Title: XP_020927581.1 – mitogen-activated protein kinase 1 isoform X1, Sus scrofa

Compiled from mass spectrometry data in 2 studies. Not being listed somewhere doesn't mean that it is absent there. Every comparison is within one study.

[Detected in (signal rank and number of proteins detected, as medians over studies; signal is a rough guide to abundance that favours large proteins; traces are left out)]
- muscle satellite cells; rank 630 of 2700 (1 study)
- skeletal muscle (upper arm); rank 1100 of 1600 (1 study)
- skeletal muscle (thigh); rank 1200 of 1700 (1 study)